**Enkd1 Enkurin domain-containing protein 1 in Mus musculus [Q7TSV9]**

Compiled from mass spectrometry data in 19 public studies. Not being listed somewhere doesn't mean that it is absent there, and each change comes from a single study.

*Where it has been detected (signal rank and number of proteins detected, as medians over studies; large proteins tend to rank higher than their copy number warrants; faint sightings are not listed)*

- cytotoxic T cells; no. 1800 of 6800 (2 studies, 1600 to 2100)
- small cell lung cancer cells; no. 2200 of 5700 (1 study)
- round spermatids; no. 3700 of 7000 (1 study)
- embryonic fibroblasts; no. 3900 of 7300 (2 studies, 1600 to 6300)
- neural progenitor cells; no. 3700 of 6300 (1 study)
- embryonic stem cells; no. 4200 of 6600 (2 studies, 3000 to 5400)
- somites; no. 5200 of 7500 (1 study)

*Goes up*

- primary CD4+ T cells from mice transduced with an empty vector | CD3/CD28 activation for 48 h vs non-stimulated, empty vector | 1.8-fold (n=4)
- activated OT-1 CD8 T cells expanded in culture from mouse lymph nodes, fixed and sorted by cell cycle phase | S phase vs late G1 phase | 1.7-fold (n=3)
- activated OT-1 CD8 T cells expanded in culture from mouse lymph nodes, fixed and sorted by cell cycle phase | G2 and M phase vs late G1 phase | 1.6-fold (n=3)
- CD8+ T cells from wild-type mice | CD3/CD28 stimulation for 48 h vs not stimulated, Foxk1 knockout | quantified only in KO 48 h (n=4)
- mouse MH22a hepatoma cells | tirapazamine-resistant subline (kept in 5 µM tirapazamine) vs parental line | 1.5-fold (n=3)
- mouse NIH3T3 fibroblasts, fixed and sorted by cell cycle phase | G2 and M phase vs G1 phase | quantified only in 3T3 G2M (n=4)
- sorted male germ cells from mouse testis | early pachytene vs zygotene spermatocytes | 2.4-fold (n=3)

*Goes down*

- primary B cells from mouse lymph nodes, activated in culture | LPS + IL-4 stimulation vs naive | quantified only in naive (n=3)
- retina of mice | Ddx41 KI/KI knock-in vs wild type | 1.7-fold (n=3)

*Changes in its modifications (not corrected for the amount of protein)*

- S182 phosphorylation (Q7TSV9): ULK1/ULK2 double knockout mouse embryonic fibroblasts | HBSS starvation (1 h) vs fed DMEM, in ULK1-re-expressing cells | 1.8-fold lower (n=5)
- S52 phosphorylation (Q7TSV9): mouse Ba/F3 cells expressing FLT3-ITD with the insertion in the juxtamembrane domain | quizartinib (24 h) vs untreated | 3.2-fold lower (n=4)
- S52 phosphorylation (Q7TSV9): mouse NIH3T3 cell clones stably expressing human Erk1 | day 3 vs day 1 after plating, wild-type Erk1 | 2.5-fold lower (n=3)
- S91 phosphorylation (Q7TSV9): mouse Ba/F3 cells expressing FLT3-ITD with the insertion in the juxtamembrane domain | quizartinib (24 h) vs untreated | 2-fold lower (n=4)